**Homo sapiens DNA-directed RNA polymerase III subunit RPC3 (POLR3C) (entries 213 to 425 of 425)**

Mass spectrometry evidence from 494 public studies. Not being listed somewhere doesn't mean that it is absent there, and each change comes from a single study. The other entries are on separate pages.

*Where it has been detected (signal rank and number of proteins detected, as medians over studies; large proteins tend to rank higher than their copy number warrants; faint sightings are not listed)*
- kidney tubular epithelial cells  no. 4500 of 9200 (1 study)
- LNCaP AI cells  no. 3900 of 6700 (1 study)
- KG-1 cells  no. 3700 of 6000 (1 study)
- HUVEC  no. 4300 of 8500 (3 studies, 4200 to 4400)
- PNT1A cells  no. 3400 of 5300 (1 study)
- NIH:OVCAR-3 cells  no. 3300 of 4900 (1 study)
- THP-1 macrophages  no. 3800 of 6300 (2 studies, 3500 to 4100)
- mobilized peripheral blood CD34+ cells  no. 4300 of 8300 (1 study)
- skin tumor  no. 3900 of 6500 (1 study)
- T47D cells  no. 3700 of 5900 (3 studies, 3300 to 4300)
- mesenchymal stem cells  no. 4000 of 6900 (2 studies, 3200 to 4700)
- fibroblasts  no. 4100 of 7300 (3 studies, 2500 to 4600)
- tumor pericytes  no. 3600 of 5600 (1 study)
- iPSC-derived neuronal cells  no. 4200 of 7600 (1 study)
- cerebral organoids  no. 4300 of 7800 (1 study)
- skin  no. 3500 of 5200 (1 study)
- DAOY cells  no. 4100 of 7000 (1 study)
- KCNR cells  no. 4600 of 8700 (1 study)
- CD4+ T cells  no. 4300 of 7700 (1 study)
- valve interstitial cells  no. 4300 of 7600 (1 study)
- H441 cells  no. 4300 of 7700 (2 studies, 4000 to 4600)
- MDA-MB-231-LM2 cells  no. 3700 of 5600 (1 study)
- SKM-1 cells  no. 3800 of 6000 (1 study)
- OV231 cells  no. 4200 of 7200 (1 study)
- SIG-M5 cells  no. 3800 of 5800 (1 study)
- aortic endothelial cells  no. 4600 of 8600 (1 study)
- urothelial cells (Homo sapiens with BK polyomavirus)  no. 4300 of 7500 (1 study)
- MIA PaCa-2 cells  no. 4200 of 7000 (3 studies, 4000 to 4400)
- PL-21 cells  no. 3800 of 5700 (1 study)
- NB4 cells  no. 3900 of 6000 (1 study)
- fibroblasts (Homo sapiens with human cytomegalovirus)  no. 4100 of 6600 (1 study)
- lymphoma cell lines  no. 4800 of 9100 (1 study)
- OCI-AML5 cells  no. 3900 of 5900 (1 study)
- A549 cells (Homo sapiens with Influenza B virus)  no. 3700 of 5300 (1 study)
- granulosa cells  no. 3800 of 5700 (1 study)
- Mast97 cells  no. 4700 of 8700 (1 study)
- ML-2 cells  no. 3900 of 5800 (1 study)
- HEL cells  no. 3800 of 5500 (1 study)
- gastric cancer cell lines  no. 4400 of 7500 (1 study)
- urothelial cells  no. 4400 of 7500 (1 study)
- SW1990 cells  no. 4300 of 7000 (1 study)
- placenta barrier model  no. 4300 of 7000 (1 study)
- BT-474 cells  no. 4000 of 6100 (3 studies, 3000 to 4400)
- MAST109 cells  no. 4800 of 8700 (1 study)
- EOL-1 cells  no. 4000 of 5900 (1 study)
- RS4;11 cells  no. 4000 of 5800 (1 study)
- IMR-90 cells  no. 4500 of 7500 (1 study)
- SK-BR-3 cells  no. 3900 of 5600 (1 study)
- OCI-AML2 cells  no. 4000 of 6100 (1 study)
- lentoid bodies  no. 4900 of 8700 (1 study)
- N/TERT-1 keratinocytes  no. 4300 of 6900 (1 study)
- iPSC-derived neural cells  no. 4700 of 8300 (1 study)
- colorectal tumor  no. 5200 of 10000 (1 study)
- cancer-associated fibroblasts  no. 4300 of 6700 (2 studies, 4200 to 4400)
- THP-1 macrophages (Homo sapiens with Vaccinia virus)  no. 4400 of 7200 (1 study)
- Mono-Mac-6 cells  no. 4000 of 6000 (1 study)
- LPS141 cells  no. 4300 of 6600 (1 study)
- MEG-01 cells  no. 4500 of 7300 (2 studies, 4000 to 4900)
- iPSC-derived microglia  no. 4200 of 6500 (1 study)
- luminal progenitor cells  no. 4000 of 5800 (1 study)
- leukemic stem/progenitor cells  no. 4600 of 7800 (1 study)
- SKOV3-IP1 cells  no. 4200 of 6300 (1 study)
- breast tumor  no. 4000 of 5800 (2 studies, 3400 to 4600)
- exocrine pancreas  no. 4300 of 6700 (1 study)
- breast  no. 4000 of 5900 (1 study)
- SD-1 cells  no. 4000 of 5700 (1 study)
- EBC-1 cells  no. 4500 of 7100 (1 study)
- cardiac endothelial cells  no. 4900 of 8400 (1 study)
- pancreatic islets  no. 4500 of 6900 (1 study)
- lung  no. 5300 of 9800 (2 studies, 4100 to 6500)
- prostate cancer organoids  no. 4600 of 7100 (1 study)
- tumor  no. 4300 of 6200 (1 study)
- KM12 cells  no. 4500 of 6700 (1 study)
- kidney endothelial cells  no. 5100 of 8500 (1 study)
- fibroblasts (Homo sapiens with Murine respirovirus)  no. 4700 of 7300 (1 study)
- HFFF-TERT fibroblasts (Homo sapiens with Human betaherpesvirus 5)  no. 4600 of 7000 (2 studies, 4200 to 5000)
- endothelial colony forming cells  no. 5000 of 8300 (1 study)
- iPSC-derived astrocytes (Homo sapiens with JC polyomavirus)  no. 4800 of 7600 (1 study)
- pancreatic neuroendocrine neoplasm  no. 4600 of 7000 (1 study)
- iPSC-derived neurons  no. 5000 of 8100 (2 studies, 4600 to 5400)
- GP2d cells  no. 4600 of 6700 (1 study)
- liver endothelial cells  no. 5100 of 8400 (1 study)
- foreskin fibroblasts  no. 4700 of 7200 (1 study)
- lung endothelial cells  no. 5200 of 8500 (1 study)
- liver sinusoidal endothelial cells  no. 4600 of 6800 (1 study)
- VCaP cells  no. 4800 of 7100 (1 study)
- GAMG cells  no. 4900 of 7400 (1 study)
- MD55A3 cells  no. 5100 of 7700 (1 study)
- iPSC-derived retinal pigment epithelium  no. 5100 of 7600 (1 study)
- NCI-H660 cells  no. 5700 of 9500 (1 study)
- A-498 cells  no. 5100 of 7400 (1 study)
- glioblastoma cells  no. 5000 of 7200 (1 study)
- ovarian tumor  no. 5500 of 8100 (2 studies, 4700 to 6200)
- blood outgrowth endothelial cells  no. 5600 of 8300 (1 study)
- prefrontal cortex  no. 6000 of 8500 (1 study)

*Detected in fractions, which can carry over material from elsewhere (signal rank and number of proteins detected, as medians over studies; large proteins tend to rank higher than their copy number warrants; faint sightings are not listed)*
- HEK293T cells, microsomes  no. 1700 of 6400 (1 study)

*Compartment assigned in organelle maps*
- nucleus  NCI-H1975 cells, NCI-H2009 cells, NCI-H727 cells
- proteasome (UniProt gives nucleus)  CFBE41o- cells

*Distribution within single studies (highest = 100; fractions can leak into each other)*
- HCC2157 cells 100, HCC1599 cells 70, MDA-MB-468 cells 48, BT-549 cells 45, down to HCC1937 cells 33
- induced pluripotent stem cells 100, embryoid bodies 94, foreskin fibroblasts 48
- A375 cells 100, SK-MEL-3 cells 73, G-361 cells 61, RPMI-7951 cells 55, down to SK-MEL-1 cells 40
- HEK293T cells 100, Jurkat cells 69, SK-N-AS cells 62, CAL-33 cells 31
- HEK293T cells 100, HCT116 cells 65, U2OS cells 59, RPE1 cells 41
- HuH-1 cells 100, HLE cells 86, HLF cells 78, HepG2 cells 62, down to SNU-387 cells 28
- SK-MEL-147 cells 100, SK-MEL-2 cells 76, NCI-H1975 cells 69, BLM cells 64, down to A431 cells 38
- AsPC-1 cells 100, SW1990 cells 23, MIA PaCa-2 cells 21, Panc 10.05 cells 20, down to HPAC cells 6
- HuH-1 cells 100, HLE cells 86, HLF cells 78, PH5CH-LTm cells 73, down to SNU-387 cells 28
- fractions of HEK293T cells: whole 100, microsomes 92, REEP5-positive ER membrane vesicles 33

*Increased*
- human A549-ACE2 cells; DZNep vs vehicle, SARS-CoV infected: quantified only in SARS-CoV DZNep (n=4)
- human stem cell-derived lung alveolar type II epithelial cells; nsp15 K290A EndoU mutant vs wild-type SARS-CoV-2 (72 h): 3.3-fold (n=3)
- human Calu-3 lung adenocarcinoma cells; alpha variant SARS-CoV-2 (7 days) vs not infected: 1.4-fold (n=3)
- human HCT116 colorectal cancer cells; BRG1 knockout after 8 months vs early time point: 1.3-fold (n=2)
- human HCT116 colorectal cancer cells; PARK7 re-expression vs empty lentivirus, in PARK7 knockout cells: 3.6-fold (n=4)
- crude chromatin fraction of human HEK293 cells; heat shock followed by recovery vs control: 1.8-fold (n=3)
- human HEK293T cells; MG132 vs DMSO in complete medium: 1.9-fold (n=4)
- human HEK293T cells; MG132 vs DMSO in cysteine-free medium: 2.4-fold (n=4)
- hepatic progenitor cells (day 9 of differentiation) derived from human embryonic stem cells; HNF4A DNA-binding domain deletion vs wild type, at day 9: quantified only in Day 9 DBD mutant (n=4)
- human HFFF-TERT fibroblasts; MG132 (from 2 h after infection) vs no MG132, in vaccinia virus infection at 12 h: 1.3-fold (n=3)
- human induced pluripotent stem cells 201B7 vs human dermal fibroblasts HDF1388 in culture; iPSC 201B7 vs parental dermal fibroblasts: 3.5-fold (n=3)
- human K029A melanoma cells; chronic BRAF-inhibitor resistant vs parental, both DMSO-treated: 1.5-fold (n=3)
- early-stage non-small cell lung cancer tumours; large cell neuroendocrine carcinoma vs adenocarcinoma: 1.3-fold (n=10)
- human MDA-MB-231 breast cancer cells; CX-5461 (18 h) vs untreated: 1.6-fold (n=5)
- human MDA-MB-231 breast cancer cells; wild-type CXCR4 overexpression vs control: 2.4-fold (n=3)
- human PaTu-8902 pancreatic cancer cells; 5 uM brequinar (7 days) vs DMSO: 1.4-fold (n=3)
- patient-derived SU-DIPGXIII diffuse midline glioma cells; FB23-2 (8 µM, 24 h) vs DMSO: 1.6-fold (n=3)
- human thymus tissue; type B3 thymoma vs type A thymoma: quantified only in thymoma B3 (n=5)
- human U251 glioblastoma cells under continuous temozolomide treatment; temozolomide for 21 days vs untreated: 1.6-fold (n=5)

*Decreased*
- human 1BR3-hTERT immortalized fibroblasts; 6 Gy irradiation (48 h) vs untreated, in PBRM1 knockout cells: 1.5-fold (n=2)
- human A375 melanoma cells; riboflavin-deficient vs 1 µM riboflavin medium, 144 h: 2.2-fold (n=5)
- differentiated epithelial cells of human colon organoids grown in vitro vs stem cells of human colon organoids grown in vitro; differentiated cells vs stem cells: 1.7-fold (n=3)
- 10-week cortical organoids differentiated from human induced pluripotent stem cells vs human induced pluripotent stem cells (UCLiOO017-A-1 line); cortical organoids (IDMA medium) vs undifferentiated iPSCs: 4.7-fold (n=3)
- embryoid bodies differentiated from human HS980 embryonic stem cells vs human HS980 embryonic stem cells; embryoid body differentiation vs undifferentiated stem cells: 1.3-fold (n=3)
- human Hap1 cells; chloroquine vs untreated: 1.4-fold (n=2)
- human Hap1 cells; chloroquine vs untreated, both DDI2 knockout: 1.5-fold (n=2)
- human HEK293 cells; COX6B1 knockout vs wild type: 1.6-fold (n=3)
- human HEK293T cells; chronic heat stress 39 °C for 4 days vs 37 °C, wild type: 1.5-fold (n=3)
- human HEK293T cells; chronic heat stress 39 °C for 4 days vs 37 °C, Hsp90β knockout: 1.5-fold (n=3)
- human imBMEP-A immortalized bone marrow erythroid progenitor cells; day 7 vs day 0 of differentiation: 4.8-fold (n=8)
- proliferative early-passage human IMR90 lung fibroblasts; Inflachromene (5 days) vs untreated: 1.8-fold (n=3)
- induced hepatocytes differentiated from human iPSCs in culture vs human induced pluripotent stem cells; induced hepatocytes vs iPSCs, both control: 2.2-fold (n=5)
- human hiPSC-derived Ngn2-induced neurons vs human hiPSCs; Ngn2-induced neurons (18 days) vs hiPSCs: 2.7-fold (n=2)
- H9 human embryonic stem cells differentiating into induced neurons by NGN2 induction; day 2 vs day 0 of neuronal differentiation: 1.3-fold (n=2)
- H9 human embryonic stem cells differentiating into induced neurons by NGN2 induction; day 6 vs day 0 of neuronal differentiation: 1.3-fold (n=2)
- human iPSC-derived cells carrying doxycycline-inducible NGN2, cultured feeder-free; day 7 of neuronal induction vs undifferentiated iPSCs: 1.8-fold (n=3)
- human iPSC-derived cells carrying doxycycline-inducible NGN2, cultured feeder-free; day 14 of neuronal induction vs undifferentiated iPSCs: 1.9-fold (n=3)
- human iPSC-derived cardiomyocytes; day 60 vs day 5 of maturation, cTnC D65A mutant: 2.2-fold (n=3)
- human induced pluripotent stem cells differentiated into keratinocytes in culture; day 17 of differentiation vs day 0: 1.8-fold (n=5)
- human KOLF2.1J iPSCs differentiated into neurons in culture; day 7 of neuronal differentiation vs undifferentiated iPSCs: 3-fold (n=5)
- human KOLF2.1J iPSCs differentiated into neurons in culture; day 10 of neuronal differentiation vs undifferentiated iPSCs: 4.3-fold (n=5)
- human KOLF2.1J iPSCs differentiated into neurons in culture; day 14 of neuronal differentiation vs undifferentiated iPSCs: 5.3-fold (n=5)
- human KOLF2.1J iPSCs differentiated into neurons in culture; day 21 of neuronal differentiation vs undifferentiated iPSCs: 4.2-fold (n=5)
- human KOLF2.1J iPSCs differentiated into neurons in culture; day 28 of neuronal differentiation vs undifferentiated iPSCs: 3.5-fold (n=5)
- human NGN3-inducible iPSC-derived neurons (NGN3m line) differentiated in culture; day 5 vs day 3 of doxycycline-induced NGN3 differentiation: 1.7-fold (n=3)
- human Ff-I01 iPSCs differentiated into hepatocyte-like cells in 2D culture; day 7 of differentiation vs day 0 iPSCs: 1.5-fold (n=3)
- human Ff-I01 iPSCs differentiated into hepatocyte-like cells in 2D culture; day 9 of differentiation vs day 0 iPSCs: 1.5-fold (n=3)
- human Ff-I01 iPSCs differentiated into hepatocyte-like cells in 2D culture; day 11 of differentiation vs day 0 iPSCs: 1.7-fold (n=3)
- human Ff-I01 iPSCs differentiated into hepatocyte-like cells in 2D culture; day 13 of differentiation vs day 0 iPSCs: 2-fold (n=3); this study has 2 more such comparisons
- human LUHMES cells differentiated towards neurons in culture; day 15 of differentiation vs day 0, wild type: 1.7-fold (n=3)
- human MDA-MB-231 breast cancer cells; palbociclib (7 days) vs DMSO, in serum-containing medium: 1.9-fold (n=2)
- human MDA-MB-231 breast cancer cells; palbociclib (7 days) vs DMSO, serum-free medium for the last 24 h: 1.7-fold (n=3)
- human MDA-MB-231 triple-negative breast cancer cells; radioresistant vs parental (radiosensitive): 2.3-fold (n=3)
- human PANC-1 pancreatic cancer cells; RMC-7977 (168 h) vs DMSO: 2-fold (n=3)
- human PC3 cells; compound T (48 h) vs DMSO: 1.5-fold (n=3)
- primary human hepatocytes in culture; diclofenac (6 h) vs untreated: 1.7-fold (n=3)
- human RD embryonal rhabdomyosarcoma cells; STAU1 knockdown vs control: 1.8-fold (n=3)
- human ReNcell neural stem cells differentiated into neurons; day 3 vs day 0 of neuronal induction, 2D culture: 1.8-fold (n=2)
- human ReNcell neural stem cells differentiated into neurons; day 8 vs day 0 of neuronal induction, 2D culture: 2.2-fold (n=2)
- human ReNcell neural stem cells differentiated into neurons; day 18 vs day 0 of neuronal induction, 2D culture: 1.9-fold (n=2)
- human ReNcell neural stem cells differentiated into neurons; day 3 vs day 0 of neuronal induction, 3D culture: 1.5-fold (n=2)
- human ReNcell neural stem cells differentiated into neurons; day 18 vs day 0 of neuronal induction, 3D culture: 1.5-fold (n=2)
- human SEM B-cell acute lymphoblastic leukemia cells carrying an auxin-inducible degron on CTCF; CTCF degradation by IAA (48 h) vs untreated: 1.4-fold (n=3)
- PMA-differentiated human THP-1 macrophages; MVA infection (12 h) vs mock-infected (12 h): 1.3-fold (n=2)
- PMA-differentiated human THP-1 macrophages vs human THP-1 cells; PMA-differentiated M0 macrophages vs undifferentiated THP-1 monocytes: 1.6-fold (n=3)
- chromatin fraction of human U2OS cells; H2O2 (60 min) vs untreated: 2.2-fold (n=4)
- tissue-engineered human veins; reconditioning with whole blood vs decellularized: 1.5-fold (n=15)
- human WI-38 fibroblast cells; aging vs control: 1.8-fold

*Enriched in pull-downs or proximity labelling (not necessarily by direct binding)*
- streptavidin pull-downs of biotinylated proteins from human AD-293 cells transiently expressing BirA* fusions, grown with biotin; BirA*-TLK2 pull-down vs BirA* alone: 2.8-fold (n=9)
- streptavidin pull-downs of biotinylated proteins from human AD-293 cells transiently expressing BirA* fusions, grown with biotin; BirA*-TLK1 pull-down vs BirA* alone: quantified only in TLK1 bait (n=3)
- streptavidin pull-downs of biotinylated proteins from human HEK293 Flp-In T-REx cells expressing FLAG-TurboID constructs; full-length RNPS1-TurboID vs NLS-TurboID control: quantified only in RNPS1 full-length (n=4)
- streptavidin pull-downs of biotinylated proteins from human HEK293 Flp-In T-REx cells expressing FLAG-TurboID constructs; RNPS1 C-terminal deletion-TurboID vs NLS-TurboID control: quantified only in RNPS1 DelC (n=4)
- anti-FLAG pull-downs from human HEK293 cells transfected with FLAG-tagged constructs; FLAG-POLR3B wild type pull-down vs empty FLAG vector, both with riluzole: quantified only in WT riluzole (n=3)
- streptavidin pull-downs from human HEK293 cells; tLT330-BirA*Flag pull-down vs BirA*Flag alone: 3.9-fold (n=3)
- human 293T cells; organic solvent extraction of cross-linked nucleic acid-protein complexes vs total cell lysate: 4.1-fold (n=3)
- anti-FLAG pull-downs from human HEK293T cells; FLAG-Nup50 (aa 1-120) pull-down vs empty vector: 100-fold (n=3)
- streptavidin-bead pull-downs from human HEK293T cell lysate; nucleosome pull-down vs empty beads: 70-fold (n=3)
- streptavidin-bead pull-downs from human HEK293T cell lysate; chromatosome (unmodified H1.2) pull-down vs empty beads: 40-fold (n=3)
- lysates of interferon-treated, differentiated HBV-replicating HepG2H1.3 cells, pulled down with streptavidin beads; double-stranded DNA oligomer 033 pull-down vs beads only: 32-fold (n=4)
- StcE E447D mucin pull-downs from human K562 leukemia cell lysate vs human K562 leukemia cell lysate; StcE E447D pull-down vs unenriched lysate: 15-fold (n=3)
- nucleic acid affinity pull-downs from lysates of human THP-1 cells; double-stranded ISD vs single-stranded ISD DNA: 8.6-fold (n=3)
- streptavidin pull-downs from human U2OS Flp-In T-REx cells expressing TurboID fusions, induced with tetracycline for 24 h; TurboID-TAp53β pull-down vs TurboID alone: 3.2-fold (n=3)
- streptavidin pull-downs from human U2OS Flp-In T-REx cells expressing TurboID fusions, induced with tetracycline for 24 h; TurboID-TAp53γ pull-down vs TurboID alone: 2-fold (n=3)

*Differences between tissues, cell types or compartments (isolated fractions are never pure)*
- Homo sapiens; cultured fibroblasts vs cultured keratinocytes: 3.3-fold lower (n=5)
- Homo sapiens; fibroblasts vs iPSCs: 2.1-fold lower (n=3)
- Homo sapiens; foreskin fibroblasts vs H9 embryonic stem cells: 1.3-fold lower (n=3)
- Homo sapiens; foreskin fibroblasts vs HS980 embryonic stem cells: 1.5-fold lower (n=3)
- Homo sapiens; immortalized HCMEC/D3 cells vs primary HBMVEC: 1.6-fold higher (n=3)
- Homo sapiens HEK293F cells; nuclear fraction vs cytoplasmic fraction: 2-fold higher (n=4)
- Homo sapiens; HLE cells vs PH5CH hepatocytes: 1.6-fold higher (n=3)

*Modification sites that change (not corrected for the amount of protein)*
- S204 phosphorylation (Q9BUI4): human BL-2 Burkitt lymphoma cells; 30 min anti-IgM stimulation vs unstimulated, both with DMSO solvent: 1.3-fold higher (n=2)
- S204 phosphorylation (Q9BUI4): human OVCAR5 ovarian cancer cells; cisplatin for 24 h vs untreated, V5 control cells: 1.9-fold lower (n=4)
- S204 phosphorylation (Q9BUI4): human retinal pigment epithelial cells; okadaic acid vs untreated: 1.4-fold higher (n=3)
- S204 phosphorylation (Q9BUI4): human SW837 colorectal cancer cells; MRTX1257 (24 h) vs DMSO: 1.4-fold lower (n=4)
- S204 phosphorylation (Q9BUI4): human SW837 colorectal cancer cells; MRTX1257 (72 h) vs DMSO: 2.8-fold lower (n=4)
- S205 phosphorylation (Q9BUI4): human BL-2 Burkitt lymphoma cells; 30 min anti-IgM stimulation vs unstimulated, both with DMSO solvent: 1.6-fold higher (n=2)
- S205 phosphorylation (Q9BUI4): human D425 medulloblastoma cells; Prostetin (250 nM, 1 h) vs DMSO, both stimulated with bFGF: 1.4-fold higher (n=3)
- S205 phosphorylation (Q9BUI4): human OVCAR-8 ovarian cancer cells; brigatinib (2.5 µM, 24 h) vs untreated: 1.5-fold lower (n=3)
- S205 phosphorylation (Q9BUI4): human retinal pigment epithelial cells; USP7 inhibitor (4 h) vs untreated: 1.4-fold higher (n=2)
- S205 phosphorylation (Q9BUI4): human retinal pigment epithelial cells; okadaic acid vs untreated: 2.1-fold higher (n=3)
- S205 phosphorylation (Q9BUI4): human pluripotent stem cells differentiating into cerebral organoids; 8 days vs 0 min of differentiation: 1.3-fold lower (n=4)
- S33 phosphorylation (Q9BUI4): human MIA PaCa-2 pancreatic cancer cells; MRTX1257 (24 h) vs DMSO: 1.4-fold lower (n=4)
- S33 phosphorylation (Q9BUI4): human retinal pigment epithelial cells; USP7 inhibitor (2 h) vs untreated: 1.8-fold lower (n=3)
- S33 phosphorylation (Q9BUI4): human retinal pigment epithelial cells; USP7 inhibitor (4 h) vs untreated: 1.9-fold lower (n=2)
- T412 phosphorylation (Q9BUI4): human DLD-1 cells; 10% serum (10 min) vs untreated: 28-fold higher (n=4)